# MRM2 (rRNA methyltransferase 2, mitochondrial), Homo sapiens [Q9UI43]

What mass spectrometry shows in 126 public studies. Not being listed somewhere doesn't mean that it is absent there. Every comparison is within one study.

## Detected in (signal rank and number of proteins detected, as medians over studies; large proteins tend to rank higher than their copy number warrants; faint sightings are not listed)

T-REx-293 cells	#1900 of 8900 (1 study)
HT-29 cells	#2400 of 7500 (3 studies, 1100 to 5300)
2-cell embryo	#3200 of 6100 (1 study)
22Rv1 cells	#3500 of 6300 (4 studies, 2400 to 3900)
HepG2 cells	#4000 of 8200 (3 studies, 3100 to 4300)
SW480 cells	#4100 of 8500 (3 studies, 3600 to 5300)
A549 cells (Homo sapiens with Influenza A virus)	#4200 of 8800 (2 studies, 2900 to 5600)
prostate cancer cells	#4200 of 8400 (2 studies, 3900 to 4400)
iPSC-derived cardiomyocytes	#5100 of 11000 (1 study)
H1299 cells	#4200 of 7500 (2 studies, 3200 to 5200)
HEK293 Flp-In cells	#4500 of 8400 (1 study)
colon cancer cells	#3800 of 6100 (1 study)
AML cells	#3900 of 6300 (2 studies, 3900 to 4000)
JJN-3 cells	#4500 of 8400 (1 study)
GP2d cells	#4100 of 6700 (1 study)
cultured breast cell line	#4200 of 6900 (1 study)
THP-1 cells	#3800 of 5700 (2 studies, 3000 to 4600)
A549-ACE2 cells (Homo sapiens with Severe acute respiratory syndrome coronavirus 2)	#4000 of 6300 (1 study)
MV4-11 cells	#4700 of 8400 (2 studies, 3500 to 5800)
CD4+ T cells	#4500 of 7700 (1 study)
NCI-H660 cells	#5100 of 9500 (1 study)
MCF-7 cells	#4400 of 6900 (2 studies, 4000 to 4900)
MD55A3 cells	#4700 of 7700 (1 study)
T47D cells	#4100 of 5900 (1 study)
N/TERT-1 keratinocytes	#4500 of 6900 (1 study)
Huh7 cells (Homo sapiens with MERS coronavirus)	#4500 of 6900 (1 study)
A549-ACE2 cells	#4300 of 6300 (1 study)
leukemic stem/progenitor cells	#4800 of 7800 (1 study)
SW620 cells	#4600 of 7200 (2 studies, 3800 to 5500)
KYSE-270 cells	#5000 of 8300 (1 study)
PEO1 cells	#4400 of 6300 (1 study)
U2OS cells	#4900 of 7800 (4 studies, 4500 to 5400)
K562 cells	#4900 of 7600 (4 studies, 4400 to 5100)
induced neurons	#4900 of 7600 (1 study)
LNCaP cells	#5000 of 7700 (2 studies, 4200 to 5700)
HAP1 cells	#4700 of 7000 (2 studies, 4700 to 4800)
MDA-MB-468 cells	#5900 of 11000 (1 study)
HEK293T cells	#5000 of 7800 (6 studies, 3900 to 6200)
Huh7 cells	#4900 of 7400 (3 studies, 4600 to 6400)
A2780 cells	#5000 of 7600 (2 studies)
HEK293 cells	#5200 of 8100 (9 studies, middle half 4400 to 5500)
BLM cells	#5100 of 7700 (1 study)
1321N1 cells	#6000 of 11000 (1 study)
RKO cells	#5000 of 7300 (1 study)
fibroblasts	#5100 of 7600 (1 study)
lymphoma cell lines	#5600 of 9100 (1 study)
LS180 cells	#6200 of 11000 (1 study)
PANC-1 cells	#5300 of 7800 (3 studies, 4600 to 5300)
MEL202 R625G-DEG cells	#5400 of 7900 (1 study)
PSN1 cells	#5700 of 8900 (1 study)
iPSC-derived macrophages	#5800 of 9100 (1 study)
induced pluripotent stem cells	#5400 of 8000 (5 studies, 4300 to 6500)
NCI-H1975 cells	#5400 of 7900 (1 study)
SK-MEL-2 cells	#5500 of 8000 (1 study)
mobilized peripheral blood CD34+ cells	#5600 of 8300 (1 study)
PC-3 cells	#5600 of 8300 (2 studies, 5200 to 6100)
HCT116 cells	#5700 of 8500 (4 studies, 4500 to 6300)
SW1463 cells	#5800 of 8600 (1 study)
HT-1080 cells	#5700 of 8200 (1 study)
embryoid bodies	#6200 of 9500 (1 study)
SK-MEL-28 cells	#6600 of 11000 (1 study)
SH-SY5Y cells	#6200 of 9400 (4 studies, 4300 to 6500)
Merkel cell carcinoma xenograft tumor (Homo sapiens with Mus musculus)	#7000 of 11000 (1 study)

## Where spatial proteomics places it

mitochondrion	U2OS cells, NCI-H1975 cells, NCI-H2009 cells, Flp-In 293 cells, liver, HEK293 cells, THP-1 cells

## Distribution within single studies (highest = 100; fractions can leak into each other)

SK-BR-3 cells 100, HCC1569 cells 65, BT-549 cells 54, LCC2 cells 54, down to HCC1937 cells 47
Kasumi-10 cells 100, MHH-CALL-4 cells 77, TANOUE cells 77, COG-LL-356h cells 75, down to COG-LL-394h cells 28
NOMO-1 cells 100, K562 cells 48, MOLM-16 cells 29
fractions of MDA-MB-231 cells: motile vesicles 100, blebbisomes 37, small extracellular vesicles 20

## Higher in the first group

human HEK293 cells | MFN2-FLAG re-expression vs MFN2 knockout | 1.5× (n=5)
human HEK293T cells | NDUFB10 knockout vs wild type | 1.9× (n=3)
human HMC3 microglial cells | narciclasine (24 h) vs DMSO | 2.9× (n=3)
human HMC3 microglial cells | Torin2 (24 h) vs DMSO | 2.2× (n=3)
human RD embryonal rhabdomyosarcoma cells | STAU1 knockdown vs control | 3.1× (n=3)
human U251 glioblastoma cells under continuous temozolomide treatment | temozolomide for 3 days vs untreated | 1.8× (n=5)
human U251 glioblastoma cells under continuous temozolomide treatment | temozolomide for 6 days vs untreated | 2.3× (n=5)
human U251 glioblastoma cells under continuous temozolomide treatment | temozolomide for 10 days vs untreated | 1.6× (n=5)

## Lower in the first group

cultured human cancer cells | IMT1 (96 h) vs untreated | 1.7× (n=5)
human clear cell renal cell carcinoma (ccRCC) cell line cells | STBD1 siRNA knockdown vs control siRNA | 1.9× (n=3)
patient-derived GNS166 glioma stem cells cultured as adherent neural stem cell cultures | 5 µM FRB44 vs untreated | 1.7× (n=4)
patient-derived GNS166 glioma stem cells cultured as adherent neural stem cell cultures | 5 µM FRB56 vs untreated | 1.9× (n=4)
mitochondria isolated from human HEK293 cells | GTPBP8 knockout vs wild type | 2.2× (n=3)
human HEK293 cells | MFN2 knockout vs wild type | 1.7× (n=5)
human HEK293 cells | COX6B1 knockout vs wild type | 2.1× (n=3)
human HEK293 cells | ATP5F1B knockout vs wild type | 3.7× (n=3)
human HEK cells with inducible His-tagged SPG7 | doxycycline-induced SPG7 E409Q vs uninduced (DMSO) | 3.4× (n=5)
human HEK293T cells | chronic heat stress 39 °C for 4 days vs 37 °C, Hsp90α knockout | 1.6× (n=3)
human HEK293T cells | chronic heat stress 39 °C for 4 days vs 37 °C, Hsp90β knockout | 1.5× (n=3)
human HT-1080 fibrosarcoma cells | elesclomol with CuCl2 vs vehicle (DMSO) | 1.4× (n=3)
human HT-29 colorectal adenocarcinoma cells | 25 µM mitragynine (24 h) vs DMSO vehicle | quantified only in vehicle control (n=5)
human HT-29 colorectal adenocarcinoma cells | 50 µM mitragynine (24 h) vs DMSO vehicle | 2.8× (n=5)
human IMR90 lung fibroblasts | replicative senescence vs proliferative | 2.2× (n=4)
human iPSC-derived endothelial cells vs human induced pluripotent stem cells | iPSC-derived endothelial cells (day 21) vs undifferentiated iPSCs | 3.4× (n=3)
human KOLF2.1J iPSCs differentiated into neurons in culture | day 14 of neuronal differentiation vs undifferentiated iPSCs | 2× (n=5)
human KOLF2.1J iPSCs differentiated into neurons in culture | day 28 of neuronal differentiation vs undifferentiated iPSCs | 1.9× (n=5)
human LNCaP prostate cancer cells vs human RWPE-1 benign prostate epithelial cells | LNCaP prostate cancer cells vs benign RWPE-1 cells, both in MEM | 1.8× (n=3)
human LNCaP cells | compound T (48 h) vs DMSO | 1.5× (n=3)
human MCF7 breast cancer cells | STARD7 shRNA knockdown vs control shRNA | 1.8× (n=3)
human MCF7 breast cancer cells | long-term estrogen-deprived (LTED) vs parental, both serum-starved and unstimulated | quantified only in parental 0 min (n=3)
human MCF7 breast cancer cells | long-term estrogen-deprived (LTED) cells in their own estrogen-free medium vs parental cells in normal medium | 1.9× (n=3)
human PANC-1 pancreatic cancer cells | RMC-7977 (168 h) vs DMSO | 1.6× (n=3)
human pancreatic ductal adenocarcinoma cells | sotorasib (5 days) vs DMSO | 2.3× (n=3)
human pancreatic ductal adenocarcinoma cells | JWJ-01-306 (5 days) vs DMSO | 1.5× (n=3)
human PC3 prostate cancer cells vs human RWPE-1 benign prostate epithelial cells | PC3 prostate cancer cells vs benign RWPE-1 cells, both in MEM | 2.9× (n=3)
human SEM B-cell acute lymphoblastic leukemia cells carrying an auxin-inducible degron on CTCF | CTCF degradation by IAA (48 h) vs untreated | 1.4× (n=3)
in vitro differentiated human SGBS adipocytes | 10 µM TBBPA vs DMSO (8 days) | 3.9× (n=4)
in vitro differentiated human SGBS adipocytes | 10 µM TCBPA vs DMSO (8 days) | 1.6× (n=4)
human SK-N-BE2 neuroblastoma cells expressing Cas9 | MPP8 knockout vs non-targeting control | quantified only in NTC control (n=3)
human SW1222 colorectal cancer cells | hypoxia vs normoxia, both at pH 7.4 | 2.4× (n=3)
human SW1222 colorectal cancer cells | hypoxia vs normoxia, both at pH 6.4 | 1.9× (n=3)
human naive pluripotent stem cells differentiated in 2D culture toward trophectoderm | 2% DMSO vs N2B27 medium without DMSO | 1.6×

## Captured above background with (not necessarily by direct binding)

anti-FLAG pull-downs from mitochondria of human HEK293T Flp-In T-REx cells | GTPBP5::FLAG pull-down vs control HEK293T FLAG pull-down | quantified only in GTPBP5::FLAG bait (n=2)

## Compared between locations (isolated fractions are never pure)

extracellular vesicles from human MDA-MB-231 breast cancer cells | MoVes vs small EVs | 4.9× higher (n=3)
human neural stem cells | nucleus vs cytosol | 1.6× higher (n=4)
Homo sapiens | PC3 vs 22RV1 cells, both vehicle controls in full medium | 6.8× lower (n=2)